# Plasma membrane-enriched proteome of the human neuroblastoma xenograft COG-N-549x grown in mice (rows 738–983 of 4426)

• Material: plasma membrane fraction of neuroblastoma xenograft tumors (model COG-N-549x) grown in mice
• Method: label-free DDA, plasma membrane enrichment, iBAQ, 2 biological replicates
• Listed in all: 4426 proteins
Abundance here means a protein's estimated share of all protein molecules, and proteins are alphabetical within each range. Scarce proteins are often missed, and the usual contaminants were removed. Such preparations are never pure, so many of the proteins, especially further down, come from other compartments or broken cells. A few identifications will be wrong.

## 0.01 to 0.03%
• ACLY; known location: cytoplasm and cytosol
• ACOT7; known location: cytoplasm and cytosol
• ACP1; known location: cytoplasm
• ADAM10; known location: cell membrane and Golgi
• AK1; known location: cytoplasm
• AMPD2
• ANP32B; known location: nucleus and cytoplasm
• ANXA7
• AP2M1; known location: cell membrane and membrane
• AP2S1; known location: cell membrane and membrane
• ARL6IP1; known location: endomembrane system and endoplasmic reticulum
• ARPC3; known location: cytoplasm and cytoskeleton
• ATL1; known location: endoplasmic reticulum and Golgi
• ATP2A1; known location: endoplasmic reticulum and sarcoplasmic reticulum membrane
• ATP5ME; known location: mitochondrion
• BPNT1
• BPNT2; known location: Golgi
• BTF3; known location: cytoplasm and nucleus
• BTF3L4
• C12orf57; known location: cytoplasm
• CA3; known location: cytoplasm
• CASK; known location: nucleus and cytoplasm
• CAVIN1; known location: membrane and caveola
• CCDC47; known location: endoplasmic reticulum and rough endoplasmic reticulum membrane
• CFL2; known location: nucleus and cytoplasm
• CHCHD2/CHCHD2P9; known location: nucleus and mitochondrion
• CHCHD3; known location: mitochondrion and cytoplasm
• CHMP3; known location: cytoplasm and cytosol
• CHORDC1
• CHP1; known location: nucleus and cytoplasm
• CISD1; known location: mitochondrion
• CLGN; known location: endoplasmic reticulum
• CLTB; known location: cytoplasmic vesicle membrane and membrane
• CNP; known location: membrane and melanosome
• CNPY2; known location: endoplasmic reticulum
• CNPY3; known location: endoplasmic reticulum
• COPA; known location: cytoplasm and Golgi
• COPB1; known location: cytoplasm and Golgi
• COPS3; known location: cytoplasm and nucleus
• COPS4; known location: cytoplasm and nucleus
• COPS8; known location: cytoplasm and nucleus
• COPZ1; known location: cytoplasm and Golgi
• COX4I1; known location: mitochondrion
• COX5B; known location: mitochondrion
• CPD; known location: cell membrane
• CPT1A; known location: mitochondrion
• CSNK2A1/CSNK2A3; known location: nucleus
• CTSD; known location: lysosome and melanosome
• CTTN; known location: cytoplasm and cytoskeleton
• CYC1; known location: mitochondrion
• CYP51A1; known location: endoplasmic reticulum and microsome membrane
• CYRIB; known location: membrane and mitochondrion
• DARS1; known location: cytoplasm and cytosol
• DAZ3/DAZ2/DAZ4/…; known location: cytoplasm and nucleus
• DCTN2; known location: cytoplasm and cytoskeleton
• DDAH1
• DDX3X; known location: cell membrane and nucleus
• DDX6; known location: cytoplasm and p-body
• DNM2; known location: cytoplasm and cytoskeleton
• EEF1D; known location: nucleus
• EFNB3; known location: membrane
• EHD1; known location: recycling endosome membrane and early endosome membrane
• EHD2; known location: cell membrane and membrane
• EIF2B1; known location: cytoplasm and cytosol
• EIF2S1; known location: cytoplasm and stress granule
• EIF4H; known location: cytoplasm and perinuclear region
• EIF6; known location: cytoplasm and nucleus
• ELMOD2
• ERGIC1; known location: endoplasmic reticulum and Golgi
• ERH; known location: nucleus
• ERLIN2; known location: endoplasmic reticulum
• ERP29; known location: endoplasmic reticulum and melanosome
• ERP44; known location: endoplasmic reticulum
• ETF1; known location: cytoplasm
• EZR; known location: apical cell membrane and cell projection
• FERMT2; known location: cytoplasm and cell cortex
• FHL1; known location: cytoplasm and nucleus
• FKBP3; known location: nucleus
• FKBP8; known location: mitochondrion
• FUS; known location: nucleus
• GALNT2; known location: Golgi and secreted
• GART
• GFRA2; known location: cell membrane
• GFRA3; known location: cell membrane
• GGH; known location: secreted and extracellular space
• GLG1; known location: Golgi and cytoplasm
• GMFB
• GNPDA1; known location: cytoplasm
• GOLGA7; known location: Golgi
• GRB2; known location: nucleus and cytoplasm
• HARS1; known location: cytoplasm
• HK1; known location: mitochondrion and cytoplasm
• HMGN2/HMGN3; known location: nucleus and cytoplasm
• HMOX2; known location: microsome membrane and endoplasmic reticulum
• HNRNPA0; known location: nucleus
• HNRNPC; known location: nucleus
• HPRT1; known location: cytoplasm
• HSD17B11; known location: endoplasmic reticulum and lipid droplet
• IGF2BP1; known location: nucleus and cytoplasm
• IGFBPL1; known location: secreted
• IGLON5; known location: secreted
• ILVBL; known location: endoplasmic reticulum
• IPO7; known location: cytoplasm and nucleus
• ITGA1; known location: membrane
• JAGN1; known location: endoplasmic reticulum
• JAM3; known location: cell membrane and cell junction
• JPT1; known location: nucleus and cytoplasm
• KDELR1; known location: Golgi and cytoplasmic vesicle
• LMAN2; known location: endoplasmic reticulum and Golgi
• LNPK; known location: endoplasmic reticulum
• LPAR1; known location: cell surface and cell membrane
• LRRC47
• LSM3; known location: nucleus
• LZTS1; known location: cytoplasm and cell membrane
• MCAM; known location: membrane
• MESD; known location: endoplasmic reticulum
• MLEC; known location: endoplasmic reticulum
• MMP15; known location: membrane
• MPP2; known location: cytoplasm and cytoskeleton
• MTDH; known location: endoplasmic reticulum and nucleus
• MTX2; known location: mitochondrion
• NAPB; known location: membrane
• NCAM2; known location: cell membrane
• NDUFA8; known location: mitochondrion
• NDUFS1; known location: mitochondrion
• NDUFS3; known location: mitochondrion
• NDUFS4; known location: mitochondrion
• NDUFV1; known location: mitochondrion
• NEGR1; known location: cell membrane
• NINJ1; known location: cell membrane and synaptic cell membrane
• NUCKS1; known location: nucleus and chromosome
• NUDT5; known location: nucleus
• OLA1; known location: cytoplasm and nucleus
• OSTC; known location: endoplasmic reticulum and membrane
• PA2G4; known location: cytoplasm and nucleus
• PABPC1; known location: cytoplasm and stress granule
• PCNA; known location: nucleus
• PCSK1N; known location: secreted and Golgi
• PCYOX1; known location: lysosome
• PDAP1
• PEF1; known location: cytoplasm and endoplasmic reticulum
• PELO; known location: cytoplasm
• PFDN2; known location: nucleus and cytoplasm
• PGLS; known location: cytoplasm
• PHGDH
• PITPNB; known location: Golgi and endoplasmic reticulum
• PPIL1; known location: nucleus
• PPM1G; known location: cytoplasm and membrane
• PPP2R2A
• PPP2R5E; known location: cytoplasm
• PRKAR2A; known location: cytoplasm and cell membrane
• PRPS1
• PRPSAP2
• PSAP; known location: lysosome and secreted
• PSEN1; known location: endoplasmic reticulum and Golgi
• PSMC1; known location: cytoplasm and nucleus
• PSMC3; known location: cytoplasm and nucleus
• PSMD1
• PSMD12
• PSMD2
• PSMD4
• PSMD6
• PSME2
• PSME3; known location: nucleus and cytoplasm
• PSMF1; known location: cytoplasm and endoplasmic reticulum
• PTK7; known location: membrane and cell junction
• PTP4A2; known location: cell membrane and early endosome
• PTPA; known location: cytoplasm and nucleus
• PTPN1; known location: endoplasmic reticulum
• RAB5B; known location: cell membrane and early endosome membrane
• RAB8A; known location: cell membrane and Golgi
• RAP2A; known location: midbody and cell projection
• RARS1; known location: cytoplasm and cytosol
• RDH11; known location: endoplasmic reticulum
• RER1; known location: Golgi
• RNH1; known location: cytoplasm and nucleus
• RP2; known location: cell membrane and cell projection
• RPL34; known location: cytoplasm and cytosol
• RPL37A; known location: cytoplasm
• RPS15; known location: cytoplasm
• RPS16; known location: cytoplasm and nucleus
• RPS23; known location: cytoplasm and cytosol
• RPS4X; known location: cytoplasm and nucleus
• RRAS2; known location: cell membrane and Golgi
• SACM1L; known location: endoplasmic reticulum and Golgi
• SAE1; known location: nucleus
• SARS1; known location: cytoplasm and nucleus
• SCFD1; known location: cytoplasm and endoplasmic reticulum
• SCG2; known location: secreted
• SCG3; known location: cytoplasmic vesicle and secretory vesicle
• SDHA; known location: mitochondrion
• SEC11A; known location: endoplasmic reticulum
• SEC13; known location: cytoplasmic vesicle and copii-coated vesicle membrane
• SEC23B; known location: cytoplasmic vesicle and copii-coated vesicle membrane
• SEPTIN11; known location: cytoplasm and cytoskeleton
• SERBP1; known location: cytoplasm and nucleus
• SEZ6L2; known location: cell membrane and endoplasmic reticulum
• SH3BGRL3; known location: cytoplasm and cytosol
• SLC18A1; known location: cytoplasmic vesicle and secretory vesicle membrane
• SLC25A11; known location: mitochondrion
• SLC25A13; known location: mitochondrion
• SLC25A4; known location: mitochondrion and membrane
• SLC30A1; known location: cell membrane and basolateral cell membrane
• SMS
• SNCA; known location: cytoplasm and membrane
• SNX3; known location: early endosome and cytoplasmic vesicle
• SORD; known location: mitochondrion and cell projection
• SPNS1; known location: lysosome and mitochondrion
• SPTBN1; known location: cytoplasm and cytoskeleton
• SRPRB; known location: endoplasmic reticulum
• SSB; known location: nucleus
• STRAP; known location: cytoplasm and nucleus
• STT3A; known location: endoplasmic reticulum
• SYNJ2BP; known location: mitochondrion
• TAGLN3
• TECR; known location: endoplasmic reticulum
• TFG; known location: endoplasmic reticulum
• TM9SF4; known location: membrane and Golgi
• TMEM109; known location: nucleus and endoplasmic reticulum
• TMEM222; known location: membrane and cell projection
• TMEM30A; known location: membrane and cell membrane
• TMEM33; known location: endoplasmic reticulum and melanosome
• TMSB15B/TMSB15A; known location: cytoplasm and cytoskeleton
• TMX1; known location: endoplasmic reticulum and mitochondrion
• TOMM6; known location: mitochondrion
• TPD52L2
• TSN; known location: cytoplasm and nucleus
• TUBB4A; known location: cytoplasm and cytoskeleton
• TUBB6; known location: cytoplasm and cytoskeleton
• TXNDC12; known location: endoplasmic reticulum
• TXNL1; known location: cytoplasm and nucleus
• UBA2; known location: cytoplasm and nucleus
• UCHL3; known location: cytoplasm
• UCHL5; known location: cytoplasm and nucleus
• UGGT1; known location: endoplasmic reticulum
• UQCR10; known location: mitochondrion
• UQCRFS1/UQCRFS1P1; known location: mitochondrion
• USP14; known location: cytoplasm and cell membrane
• VANGL2; known location: cell membrane
• VKORC1; known location: endoplasmic reticulum
• VMP1; known location: endoplasmic reticulum and cell membrane
• VPS28; known location: cell membrane and late endosome membrane
• VPS35; known location: cytoplasm and membrane
• VPS45; known location: Golgi and endosome membrane
• VPS4B; known location: late endosome membrane
• ZC3HAV1L